PSD95-proximal proteome of CA1 pyramidal neurons in 1-month-old AppNL-G-F mice (1 to 197 of 395)

AppNL-G-F mice carry a humanized amyloid precursor protein gene with three familial Alzheimer's disease mutations, which drive amyloid-beta production without overexpression. An intrabody against endogenous PSD95 fused to the biotin ligase TurboID was expressed in hippocampal CA1 pyramidal neurons of these mice at an early stage. Biotinylated proteins were captured on streptavidin and compared with those labelled by an untargeted control TurboID in the same genotype.

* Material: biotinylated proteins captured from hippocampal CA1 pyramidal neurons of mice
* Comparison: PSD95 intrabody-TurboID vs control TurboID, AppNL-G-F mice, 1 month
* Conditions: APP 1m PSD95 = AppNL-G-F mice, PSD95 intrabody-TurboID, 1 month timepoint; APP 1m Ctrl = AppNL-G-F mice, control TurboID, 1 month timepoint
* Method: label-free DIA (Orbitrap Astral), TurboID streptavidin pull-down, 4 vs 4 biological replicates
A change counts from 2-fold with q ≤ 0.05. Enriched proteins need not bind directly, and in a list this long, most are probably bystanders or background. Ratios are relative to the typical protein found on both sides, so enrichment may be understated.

Of 5969 proteins compared, 395 were enriched.

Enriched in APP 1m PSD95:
Prr7: 13-fold, 4/4 agree, q=4e-08; Cacng3: 12-fold, 4/4 agree, q=5e-08; Adgra1: 10-fold, 4/4 agree, q=1e-07; Baiap2: 9.7-fold, 4/4 agree, q=4e-08; Lrrc4c: 9-fold, 4/4 agree, q=4e-08; Adgrb1: 8.9-fold, 4/4 agree, q=4e-08; Dlg4: 8.9-fold, 4/4 agree, q=5e-08; Cdkl5: 8.5-fold, 4/4 agree, q=4e-08; Arc: 8.4-fold, 4/4 agree, q=3e-07.
Shisa6: 8.4-fold, 4/4 agree, q=5e-08; Lrrtm2: 8.2-fold, 4/4 agree, q=3e-06; Nlgn1: 8.2-fold, 4/4 agree, q=5e-08; Cacng8: 8.1-fold, 4/4 agree, q=3e-07; Shisa7: 8.1-fold, 4/4 agree, q=5e-08; Neto1: 7.9-fold, 4/4 agree, q=9e-08; Dok6: 7.7-fold, 4/4 agree, q=7e-08; Adgrb2: 7.5-fold, 4/4 agree, q=5e-08; Cit: 7.5-fold, 4/4 agree, q=6e-07.
Lrrc4b: 7.4-fold, 4/4 agree, q=1e-07; Anks1b: 7.4-fold, 4/4 agree, q=5e-08; Lrrc4: 7.3-fold, 4/4 agree, q=0.002; Dusp10: 7.1-fold, 4/4 agree, q=2e-06; Epb41l4b: 7-fold, 4/4 agree, q=2e-07; Ppp1r16b: 7-fold, 4/4 agree, q=5e-08; Adam22: 6.8-fold, 4/4 agree, q=4e-08; Cacng2: 6.8-fold, 4/4 agree, q=3e-06; Lrrtm4: 6.6-fold, 4/4 agree, q=4e-07.
Dlgap4: 6.5-fold, 4/4 agree, q=6e-08; Gria4: 6.5-fold, 4/4 agree, q=1e-07; Ifitm10: 6.4-fold, 4/4 agree, q=4e-05; Nlgn2: 6.3-fold, 4/4 agree, q=6e-07; Dab2ip: 6.3-fold, 4/4 agree, q=1e-07; Grin2d: 6.2-fold, 4/4 agree, q=6e-06; Neto2: 6.1-fold, 4/4 agree, q=1e-07; Shisa9: 6.1-fold, 4/4 agree, q=2e-07; Ildr2: 6-fold, 4/4 agree, q=5e-08.
Kcna2: 6-fold, 4/4 agree, q=1e-07; Pelp1: 6-fold, 4/4 agree, q=8e-08; Iqsec2: 5.9-fold, 4/4 agree, q=3e-07; Lrrtm1: 5.8-fold, 4/4 agree, q=1e-07; Anks1a: 5.8-fold, 4/4 agree, q=4e-07; Kcnj4: 5.7-fold, 4/4 agree, q=3e-07; Slitrk5: 5.7-fold, 4/4 agree, q=6e-08; Abtb3: 5.6-fold, 4/4 agree, q=9e-06; Dact3: 5.5-fold, 4/4 agree, q=3e-07.
Dnajb5: 5.5-fold, 4/4 agree, q=6e-08; Stox2: 5.5-fold, 4/4 agree, q=1e-07; Fam81a: 5.4-fold, 4/4 agree, q=2e-05; Erbb4: 5.3-fold, 4/4 agree, q=1e-07; Ntrk3: 5.3-fold, 4/4 agree, q=1e-07; Gsg1l: 5.2-fold, 4/4 agree, q=5e-06; Crbn: 5.2-fold, 4/4 agree, q=3e-07; Fnbp1l: 5.2-fold, 4/4 agree, q=1e-07; Nyap1: 5.1-fold, 4/4 agree, q=1e-07.
Asic1: 4.9-fold, 4/4 agree, q=8e-07; Usp21: 4.9-fold, 4/4 agree, q=1e-05; Cyth2: 4.9-fold, 4/4 agree, q=5e-07; Grid2: 4.8-fold, 4/4 agree, q=1e-05; Syngap1: 4.8-fold, 4/4 agree, q=6e-07; Csnk1e: 4.8-fold, 4/4 agree, q=4e-07; Kcna4: 4.8-fold, 4/4 agree, q=5e-08; Cacng7: 4.8-fold, 4/4 agree, q=7e-07; Il1rapl1: 4.8-fold, 4/4 agree, q=2e-07.
Dlgap3: 4.7-fold, 4/4 agree, q=6e-07; Grik5: 4.7-fold, 4/4 agree, q=1e-05; Grik2: 4.7-fold, 4/4 agree, q=1e-06; Senp3: 4.6-fold, 4/4 agree, q=7e-07; Pkp2: 4.5-fold, 4/4 agree, q=6e-07; Ccdc120: 4.4-fold, 4/4 agree, q=1e-06; Dlg1: 4.2-fold, 4/4 agree, q=3e-07; Adgrb3: 4.2-fold, 4/4 agree, q=3e-07; Prickle1: 4.2-fold, 4/4 agree, q=2e-07.
Mtatp6: 4.2-fold, 4/4 agree, q=4e-05; Tex10: 4.2-fold, 4/4 agree, q=4e-07; Gria2: 4.1-fold, 4/4 agree, q=5e-07; Cnksr2: 4.1-fold, 4/4 agree, q=9e-07; Cpne8: 4.1-fold, 4/4 agree, q=4e-07; Grin2a: 4-fold, 4/4 agree, q=1e-06; Dlgap2: 4-fold, 4/4 agree, q=2e-06; Nck2: 4-fold, 4/4 agree, q=2e-06; Gria3: 4-fold, 4/4 agree, q=2e-07.
Elfn2: 4-fold, 4/4 agree, q=7e-07; Elfn1: 3.9-fold, 4/4 agree, q=2e-05; Zdhhc8: 3.9-fold, 4/4 agree, q=6e-07; Dlg2: 3.9-fold, 4/4 agree, q=1e-06; Gria1: 3.8-fold, 4/4 agree, q=5e-07; Slitrk4: 3.8-fold, 4/4 agree, q=1e-06; Hunk: 3.8-fold, 4/4 agree, q=2e-07; N4bp3: 3.8-fold, 4/4 agree, q=3e-06; Cyth3: 3.8-fold, 4/4 agree, q=8e-07.
Grin2b: 3.7-fold, 4/4 agree, q=2e-06; Grin1: 3.7-fold, 4/4 agree, q=6e-06; Usp31: 3.7-fold, 4/4 agree, q=3e-07; Shank3: 3.7-fold, 4/4 agree, q=8e-07; Kcnn2: 3.7-fold, 4/4 agree, q=4e-07; B630019K06Rik: 3.7-fold, 4/4 agree, q=5e-05; Tanc1: 3.6-fold, 4/4 agree, q=5e-07; Cpeb1: 3.6-fold, 4/4 agree, q=0.0002; Frmpd4: 3.6-fold, 4/4 agree, q=3e-07.
Frs3: 3.6-fold, 4/4 agree, q=8e-07; Tanc2: 3.6-fold, 4/4 agree, q=1e-06; Ablim1: 3.6-fold, 4/4 agree, q=8e-07; Dtx3: 3.6-fold, 4/4 agree, q=6e-07; Ube2e3: 3.6-fold, 4/4 agree, q=0.0008; Dlg3: 3.5-fold, 4/4 agree, q=2e-06; Ulk2: 3.5-fold, 4/4 agree, q=3e-06; Ran: 3.5-fold, 4/4 agree, q=0.0005; Spns2: 3.5-fold, 4/4 agree, q=5e-05.
Spata2: 3.5-fold, 4/4 agree, q=6e-07; Shank1: 3.4-fold, 4/4 agree, q=1e-06; Frmpd3: 3.4-fold, 4/4 agree, q=2e-06; Tnik: 3.4-fold, 4/4 agree, q=8e-07; Shc2: 3.4-fold, 4/4 agree, q=0.0005; Hecw2: 3.4-fold, 4/4 agree, q=8e-07; Unc5a: 3.4-fold, 4/4 agree, q=7e-07; Iqsec1: 3.4-fold, 4/4 agree, q=3e-05; Shc3: 3.4-fold, 4/4 agree, q=1e-06.
Flrt2: 3.4-fold, 4/4 agree, q=1e-06; Kalrn: 3.4-fold, 4/4 agree, q=2e-06; Plppr4: 3.3-fold, 4/4 agree, q=2e-06; Slitrk2: 3.3-fold, 4/4 agree, q=0.0003; Rasal2: 3.3-fold, 4/4 agree, q=8e-07; Dlgap1: 3.3-fold, 4/4 agree, q=1e-05; Nedd4l: 3.3-fold, 4/4 agree, q=4e-05; Grid1: 3.3-fold, 4/4 agree, q=1e-05; Minar1: 3.3-fold, 4/4 agree, q=2e-05.
Nfx1: 3.2-fold, 4/4 agree, q=1e-06; Ajap1: 3.2-fold, 4/4 agree, q=0.0001; Igsf11: 3.2-fold, 4/4 agree, q=2e-05; Rin1: 3.2-fold, 4/4 agree, q=1e-06; Prag1: 3.2-fold, 4/4 agree, q=5e-06; Tulp4: 3.1-fold, 4/4 agree, q=4e-05; Cyth1: 3.1-fold, 4/4 agree, q=2e-05; Cc2d1a: 3.1-fold, 4/4 agree, q=1e-06; Dhx30: 3.1-fold, 4/4 agree, q=1e-06.
Lats2: 3.1-fold, 4/4 agree, q=4e-06; Magi3: 3.1-fold, 4/4 agree, q=2e-06; Psd: 3-fold, 4/4 agree, q=1e-06; Adcy1: 3-fold, 4/4 agree, q=1e-06; Mark4: 3-fold, 4/4 agree, q=1e-05; Tamalin: 3-fold, 4/4 agree, q=1e-05; Csmd3: 3-fold, 4/4 agree, q=7e-06; Plppr2: 3-fold, 4/4 agree, q=4e-05; Mib2: 3-fold, 4/4 agree, q=2e-06.
Ablim3: 3-fold, 4/4 agree, q=2e-06; Arhgap39: 3-fold, 4/4 agree, q=6e-06; Peli1: 3-fold, 4/4 agree, q=0.0003; Dgki: 3-fold, 4/4 agree, q=1e-06; Sh3kbp1: 3-fold, 4/4 agree, q=1e-05; Kcnab1: 2.9-fold, 4/4 agree, q=1e-05; Snx27: 2.9-fold, 4/4 agree, q=8e-07; Plekhg1: 2.9-fold, 4/4 agree, q=7e-06; Sdhc: 2.9-fold, 4/4 agree, q=6e-05.

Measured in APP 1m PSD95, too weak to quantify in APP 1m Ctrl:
Kcnn3: 4/4 replicates; Tmem127: 4/4 replicates; Miga1: 4/4 replicates; Il1rapl2: 4/4 replicates; Fam163b: 4/4 replicates; Kcnj12: 4/4 replicates; Tmem168: 4/4 replicates; Flrt1: 4/4 replicates; Cacng4: 4/4 replicates; Atp11c: 4/4 replicates; Slc30a4: 4/4 replicates.
Lrrtm3: 4/4 replicates; Kcnab3: 4/4 replicates; Plscr4: 4/4 replicates; Gab3: 4/4 replicates; Sntg1: 4/4 replicates; Cdk5r1: 4/4 replicates; Frmd7: 4/4 replicates; Gjb6: 4/4 replicates; Alk: 4/4 replicates; Kirrel1: 4/4 replicates; Slc16a3: 4/4 replicates.
Plekhm3: 4/4 replicates; Nme7: 4/4 replicates; Ptpro: 4/4 replicates; Bace1: 4/4 replicates; Oprl1: 4/4 replicates; Synm: 4/4 replicates; Frmd5: 4/4 replicates; Abcd4: 4/4 replicates; Inpp4b: 4/4 replicates; Tspan6: 4/4 replicates; Igf1r: 4/4 replicates.
Grik4: 4/4 replicates; Ptpn14: 4/4 replicates; Cabp1: 4/4 replicates; Herc3: 4/4 replicates; Dolpp1: 4/4 replicates; Cilk1: 4/4 replicates; Cfh: 4/4 replicates; Pcdhb16: 4/4 replicates; Tubg1: 4/4 replicates; Lmbrd1: 4/4 replicates; Hyls1: 4/4 replicates.

The enriched set is a typical excitatory postsynaptic density. It includes PSD95 (Dlg4), Nlgn1, Lrrtm2 and Lrrtm4, AMPA-receptor auxiliary subunits (Cacng2, Cacng3, Cacng8, Shisa6, Shisa7) and the kainate-receptor partner Neto1.